Plasmodium berghei PBANKA_1423500 60S ribosomal protein L13-2, putative

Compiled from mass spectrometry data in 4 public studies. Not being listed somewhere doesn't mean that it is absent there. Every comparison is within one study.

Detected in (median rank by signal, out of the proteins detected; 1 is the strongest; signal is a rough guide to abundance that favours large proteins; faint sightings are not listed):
- zygotes [#200 of 1200 (1 study)]
- schizonts [#260 of 1800 (1 study)]
- salivary gland (Anopheles gambiae with Plasmodium berghei) [#1400 of 3000 (1 study)]

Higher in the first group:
- Plasmodium berghei infection vs uninfected, in salivary glands of adult female Anopheles gambiae mosquitoes: quantified only in P. berghei infected (n=3)

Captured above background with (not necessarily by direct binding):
- mCherry-PP1c pull-down vs wild-type control pull-down, in anti-RFP pull-downs from Plasmodium berghei ANKA schizonts: 5.3-fold (n=5)